Psip1 PC4 and SFRS1-interacting protein, Mus musculus (entries 1 to 238 of 477)

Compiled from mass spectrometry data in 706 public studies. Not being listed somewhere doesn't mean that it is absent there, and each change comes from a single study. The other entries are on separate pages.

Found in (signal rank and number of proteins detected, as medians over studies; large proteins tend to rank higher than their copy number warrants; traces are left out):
• round spermatids — no. 40 of 6100 (2 studies, 19 to 60)
• inhibitory forebrain neurons — no. 44 of 3800 (1 study)
• E0771 cells — no. 80 of 6000 (1 study)
• forebrain excitatory neurons — no. 110 of 4700 (1 study)
• embryo head — no. 150 of 7400 (1 study)
• neural retina — no. 160 of 6200 (2 studies, 92 to 230)
• KP-1 cells — no. 130 of 3600 (1 study)
• spinal cord stem cell cultures — no. 170 of 4900 (1 study)
• spermatocytes — no. 200 of 7000 (1 study)
• cortical neurons (Mus musculus with West Nile virus) — no. 170 of 4800 (1 study)
• testis — no. 170 of 4800 (10 studies, middle half 120 to 640)
• retina — no. 140 of 3000 (16 studies, middle half 120 to 230)
• spinal cord neural stem cells — no. 200 of 5400 (1 study)
• cone photoreceptors — no. 92 of 1100 (1 study)
• ML-1 cells — no. 240 of 7000 (1 study)
• spermatogonia — no. 230 of 5900 (2 studies, 140 to 320)
• blood basophils — no. 190 of 3700 (1 study)
• neocortex — no. 240 of 5100 (1 study)
• lymph node T cells — no. 280 of 7000 (1 study)
• KPK cells — no. 210 of 3700 (1 study)
• NSC-34 cells — no. 280 of 6300 (1 study)
• MH22a cells — no. 310 of 6300 (1 study)
• orthotopic ovarian tumor — no. 120 of 930 (1 study)
• MEF cells — no. 290 of 5100 (1 study)
• CD4+ T cells — no. 330 of 6100 (9 studies, middle half 230 to 460)
• anterior presomitic mesoderm — no. 370 of 7500 (1 study)
• hematopoietic stem cells — no. 170 of 1500 (3 studies, 120 to 680)
• posterior presomitic mesoderm — no. 390 of 7400 (1 study)
• pluripotent stem cells — no. 390 of 7000 (1 study)
• B16-F10 cells — no. 400 of 7400 (1 study)
• somites — no. 410 of 7500 (1 study)
• gastruloids — no. 350 of 5000 (1 study)
• Neuro-2a cells — no. 420 of 6900 (3 studies, 410 to 580)
• cortical neurons — no. 360 of 4900 (9 studies, middle half 150 to 560)
• cultured hippocampal neurons — no. 350 of 4400 (1 study)
• dentate gyrus granule cell layer — no. 320 of 3700 (1 study)
• Hoxb8-FL cells — no. 270 of 2600 (1 study)
• B cells — no. 420 of 6000 (3 studies, 240 to 470)
• CGR8 cells — no. 420 of 6000 (1 study)
• rod photoreceptors — no. 180 of 1100 (1 study)
• head — no. 430 of 5800 (1 study)
• spleen B cells — no. 450 of 5900 (2 studies, 440 to 460)
• cortical cultures — no. 310 of 2700 (2 studies, 50 to 580)
• T cells — no. 430 of 5100 (4 studies, 300 to 630)
• neural stem cells — no. 360 of 3600 (4 studies, 240 to 2900)
• naive CD8+ T cells — no. 420 of 4700 (2 studies, 370 to 470)
• cortical projection neurons — no. 240 of 1400 (1 study)
• cerebellum — no. 380 of 3500 (12 studies, middle half 310 to 630)
• pancreatic cancer cells — no. 540 of 7100 (1 study)
• Th2 cells — no. 550 of 7200 (2 studies, 540 to 550)
• preMegE bone marrow progenitors — no. 420 of 4200 (1 study)
• neural progenitor cells — no. 320 of 2400 (3 studies, 300 to 590)
• embryonic stem cells — no. 470 of 5000 (25 studies, middle half 420 to 540)
• marginal zone B cells — no. 490 of 4900 (1 study)
• splenic marginal zone B cells — no. 490 of 4900 (1 study)
• mini-oocytes — no. 560 of 6000 (1 study)
• skin fibroblasts — no. 540 of 5400 (1 study)
• preCFU-E bone marrow progenitors — no. 490 of 4400 (1 study)
• LLC cells — no. 550 of 5500 (1 study)
• primary neurons — no. 720 of 9200 (1 study)
• Renca cells — no. 230 of 920 (1 study)
• forebrain — no. 520 of 4700 (2 studies, 230 to 810)
• CLU177 cells — no. 500 of 4100 (1 study)
• hepatoma cells — no. 720 of 8600 (1 study)
• LM3 cells — no. 600 of 5800 (1 study)
• blood progenitor cells — no. 720 of 8300 (1 study)
• astrocytes — no. 670 of 6800 (2 studies, 520 to 830)
• NIH-3T3 cells — no. 560 of 4600 (8 studies, middle half 470 to 640)
• naive CD4+ T cells — no. 500 of 3500 (4 studies, 330 to 1300)
• CD8+ T cells — no. 690 of 6500 (15 studies, middle half 520 to 920)
• lens — no. 480 of 3100 (2 studies, 400 to 560)
• retinal progenitor cells — no. 600 of 4700 (1 study)
• spleen — no. 690 of 6300 (12 studies, middle half 540 to 1300)
• cortical thymic epithelial cells — no. 470 of 2900 (1 study)
• fetal liver HSPCs — no. 540 of 3800 (1 study)
• neuroblastoma tumor — no. 810 of 8200 (2 studies, 610 to 1000)
• lung fibroblasts — no. 750 of 7100 (1 study)
• lineage-negative bone marrow cells — no. 580 of 4000 (1 study)
• LSK hematopoietic stem and progenitor cells — no. 360 of 1500 (1 study)
• cortical GFP-negative cells — no. 570 of 3900 (2 studies, 490 to 660)
• muscle stem cells — no. 700 of 5900 (2 studies, 690 to 720)
• olfactory bulb — no. 640 of 4800 (2 studies, 420 to 850)
• AML cells — no. 690 of 5600 (1 study)
• BMA3.1A7 cells — no. 690 of 5500 (1 study)
• bone marrow pro/pre-B cells — no. 600 of 4200 (1 study)
• thymus — no. 830 of 7800 (3 studies, 780 to 1800)
• thalamus — no. 880 of 8800 (1 study)
• Th17 cells — no. 640 of 4600 (2 studies, 410 to 860)
• B16 cells — no. 710 of 5600 (1 study)
• ventral tegmental area — no. 540 of 3200 (1 study)
• prefrontal cortex — no. 710 of 5600 (4 studies, 380 to 980)
• induced regulatory T cells — no. 600 of 3800 (1 study)
• striatum — no. 680 of 4900 (10 studies, middle half 590 to 830)
• lung tumor-derived cells — no. 420 of 1800 (1 study)
• MutuDC cells — no. 800 of 6400 (1 study)
• cerebral cortex — no. 680 of 4500 (15 studies, middle half 520 to 900)
• colon epithelium (Mus musculus with Citrobacter rodentium) — no. 800 of 6300 (1 study)
• fibroblasts — no. 830 of 6400 (2 studies, 500 to 1200)
• thoracic aorta — no. 930 of 7900 (1 study)
• Y1 cells — no. 620 of 3400 (1 study)
• hippocampal CA pyramidal cell layer — no. 650 of 3800 (1 study)
• J774A.1 cells — no. 820 of 5900 (1 study)
• midbrain — no. 760 of 5100 (1 study)
• bone marrow neutrophils — no. 680 of 4000 (3 studies, 600 to 1400)
• IMG microglial cells — no. 950 of 7700 (2 studies, 730 to 1200)
• liver sinusoidal endothelial cells — no. 900 of 6500 (1 study)
• brain — no. 790 of 5100 (43 studies, middle half 470 to 1000)
• frontal cortex — no. 820 of 5400 (2 studies, 810 to 830)
• cortical cultures (Mus musculus with Human alphaherpesvirus 1) — no. 720 of 4100 (1 study)
• MIN6 cells — no. 850 of 5600 (2 studies, 610 to 1100)
• mesangial cells — no. 680 of 3500 (1 study)
• primary myoblasts — no. 820 of 5000 (2 studies, 760 to 890)
• activated B cells — no. 1000 of 7800 (2 studies, 950 to 1100)
• embryonic cerebral cortex — no. 910 of 6200 (2 studies, 610 to 1200)
• activated T cells — no. 550 of 2300 (1 study)
• ovary — no. 970 of 6900 (2 studies, 700 to 1200)
• lung adenocarcinoma cells — no. 870 of 5500 (1 study)
• mIMCD-3 cells — no. 840 of 5100 (2 studies, 590 to 1100)
• glomerular endothelial cells — no. 760 of 4000 (1 study)
• Ba/F3 cells — no. 840 of 4900 (3 studies, 530 to 1200)
• muscle satellite cells — no. 630 of 2700 (1 study)
• kidney medullary cells — no. 800 of 4200 (1 study)
• natural killer cells — no. 840 of 4600 (2 studies, 440 to 1200)
• kidney glomerulus — no. 1200 of 8800 (1 study)
• hippocampal neurons — no. 1100 of 7300 (2 studies, 500 to 1700)
• pancreatic epithelial cells — no. 940 of 5400 (1 study)
• peritoneal exudate cells — no. 880 of 4700 (1 study)
• brainstem — no. 910 of 5000 (2 studies, 700 to 1100)
• cytotoxic T cells — no. 1000 of 6600 (5 studies, 780 to 1200)
• pancreatic islets — no. 980 of 5700 (6 studies, 760 to 1300)
• bEnd.3 cells — no. 950 of 5300 (2 studies, 780 to 1100)
• dorsal root ganglion — no. 1200 of 7900 (3 studies, 610 to 1200)
• pre-B cells — no. 730 of 3000 (2 studies, 480 to 970)
• embryonic fibroblasts — no. 920 of 4800 (26 studies, middle half 760 to 1200)
• mammary tumor cells — no. 700 of 2800 (2 studies, 590 to 810)
• activated splenocytes — no. 950 of 5000 (1 study)
• diaphragm — no. 1100 of 6100 (1 study)
• sublingual gland — no. 850 of 3900 (1 study)
• RAW264.7 cells — no. 950 of 4900 (5 studies, 630 to 1900)
• splenic CD4+ T cells — no. 560 of 1700 (1 study)
• hypothalamus — no. 870 of 3900 (9 studies, middle half 700 to 920)
• T-cell blasts — no. 890 of 4100 (1 study)
• oocytes — no. 620 of 2000 (3 studies, 340 to 1300)
• cardiac endothelial cells — no. 650 of 2100 (1 study)
• brain endothelial cells — no. 930 of 4300 (5 studies, 530 to 1400)
• cortex — no. 830 of 3400 (4 studies, 530 to 920)
• hippocampus — no. 940 of 4200 (41 studies, middle half 710 to 1200)
• suprachiasmatic nucleus — no. 560 of 1500 (1 study)
• large intestine — no. 1300 of 7300 (1 study)
• bone marrow inflammatory monocytes — no. 1200 of 6700 (1 study)
• γδT17 cells — no. 1200 of 6100 (1 study)
• tenocytes — no. 1200 of 6200 (1 study)
• tail tendon — no. 730 of 2300 (1 study)
• Hoxb8 progenitor cells — no. 1000 of 4800 (1 study)
• GT1-7 cells — no. 940 of 3700 (1 study)
• cardiac outflow tract — no. 1200 of 6200 (1 study)
• motor cortex — no. 710 of 2100 (1 study)
• iKras PDAC cells — no. 1100 of 5100 (1 study)
• corpus callosum — no. 1100 of 5100 (2 studies)
• Hepa 1-6 cells — no. 1200 of 6100 (2 studies, 1000 to 1500)
• glomeruli — no. 1600 of 9700 (1 study)
• Pfa1 cells — no. 1000 of 4100 (1 study)
• femur — no. 1300 of 6200 (1 study)
• podocytes — no. 1200 of 5500 (2 studies, 850 to 1500)
• lung tumor — no. 1100 of 5000 (2 studies, 130 to 2200)
• cortical astrocytes — no. 1300 of 6500 (1 study)
• leukemia stem cells — no. 1300 of 6100 (2 studies, 690 to 1900)
• nucleus accumbens — no. 720 of 1900 (3 studies, 470 to 1300)
• pelvis — no. 1300 of 6100 (1 study)
• hematopoietic progenitor cells — no. 1400 of 6600 (1 study)
• N9 microglia — no. 1300 of 6300 (1 study)
• synovial fluid cells — no. 970 of 3100 (1 study)
• forearm bone — no. 1400 of 6400 (1 study)
• nucleus pulposus — no. 1100 of 4300 (1 study)
• aorta — no. 1200 of 4600 (2 studies, 380 to 2000)
• immortalized bone marrow-derived macrophages — no. 1200 of 4400 (5 studies, 870 to 1700)
• bone marrow monocytes — no. 1100 of 4100 (1 study)
• BV-2 cells — no. 1400 of 6000 (5 studies, 760 to 2400)
• cancer-associated fibroblasts — no. 1300 of 5500 (1 study)
• immortalized macrophages — no. 1300 of 4900 (1 study)
• circle of Willis — no. 1100 of 4000 (1 study)
• NCU10K cells — no. 1100 of 3600 (1 study)
• RAW264.7 cells (Mus musculus with Streptococcus suis) — no. 960 of 2800 (1 study)
• bone marrow — no. 1200 of 4400 (4 studies, 830 to 1700)
• preosteoclasts — no. 1400 of 5600 (1 study)
• lung — no. 1400 of 5700 (18 studies, middle half 1100 to 1900)
• cortico-hippocampal neurons — no. 1100 of 3800 (1 study)
• intestinal organoids — no. 1300 of 4600 (3 studies, 1200 to 1600)
• sciatic nerve — no. 1500 of 6400 (5 studies, 1300 to 1900)
• C2C12 cells — no. 1500 of 6100 (2 studies, 1400 to 1600)
• small cell lung cancer cells — no. 1500 of 5700 (1 study)
• alveolar type 2 cells — no. 1200 of 3700 (1 study)
• colon epithelial cells — no. 1500 of 5800 (4 studies, 1100 to 2900)
• spinal cord — no. 1100 of 3300 (5 studies, 510 to 1500)
• submandibular gland — no. 1200 of 3900 (1 study)
• intestine — no. 1800 of 7600 (3 studies, 220 to 2700)
• subcutaneous white adipose tissue — no. 1700 of 7100 (2 studies, 1500 to 1900)
• microglia — no. 1600 of 6100 (8 studies, middle half 1600 to 1800)
• Pfa1 embryonic fibroblasts — no. 910 of 1900 (1 study)
• renal proximal tubule cells — no. 940 of 2000 (1 study)
• peritoneal mast cells — no. 1400 of 4700 (1 study)
• hepatocytes — no. 1500 of 5300 (4 studies, 820 to 2600)
• dentate gyrus — no. 1300 of 3800 (2 studies, 550 to 2000)
• spinal cord macrophages — no. 1900 of 8400 (1 study)
• AML12 cells — no. 1300 of 4100 (3 studies, 1100 to 1900)
• forepaw — no. 1200 of 3500 (1 study)
• embryo — no. 1600 of 5400 (2 studies, 460 to 2700)
• gonadal adipose tissue — no. 1700 of 6400 (1 study)
• hippocampal slice culture — no. 900 of 1700 (1 study)
• mast cells — no. 1800 of 6600 (1 study)
• cerebral microvessels — no. 1100 of 2300 (1 study)
• stomach — no. 1900 of 7700 (3 studies, 420 to 2700)
• superior mesenteric artery — no. 1100 of 2400 (1 study)
• cochlea — no. 860 of 1500 (1 study)
• back skin — no. 1400 of 3600 (1 study)
• blood myeloid cells — no. 1700 of 6000 (1 study)
• small intestine — no. 1800 of 6000 (2 studies, 960 to 2500)
• MPC3 cells — no. 1100 of 2500 (1 study)
• lung neutrophils — no. 1400 of 4000 (2 studies, 1300 to 1600)
• bone marrow-derived macrophages — no. 1800 of 6200 (7 studies, 710 to 3500)
• mixed forebrain culture — no. 1400 of 3300 (1 study)
• glomerulus — no. 1500 of 4200 (5 studies, 900 to 1900)
• skin — no. 1200 of 2700 (3 studies, 500 to 1900)
• blastocyst — no. 1600 of 4400 (3 studies, 760 to 2300)
• TtT/GF cells — no. 1100 of 2000 (1 study)
• kidney — no. 1900 of 5900 (15 studies, middle half 1300 to 2900)
• C2C12 myoblasts — no. 1000 of 1700 (1 study)
• ileum — no. 2000 of 6100 (1 study)
• EpH4 cells — no. 1100 of 1800 (1 study)
• reprogrammed hepatocytes — no. 1600 of 3800 (1 study)
• RIL-175 cells — no. 1100 of 1900 (1 study)
• distal colon — no. 2100 of 6000 (1 study)
• colon (Mus musculus with Citrobacter rodentium) — no. 1800 of 4700 (1 study)
• splenic red pulp macrophages — no. 2100 of 6400 (1 study)
• CT26 cells — no. 1200 of 2100 (1 study)
• lymph node fibroblastic reticular cells — no. 1400 of 2800 (1 study)
• liver — no. 2000 of 5300 (63 studies, middle half 1500 to 2600)
• C2C12 myotubes — no. 1700 of 3800 (3 studies, 1200 to 1900)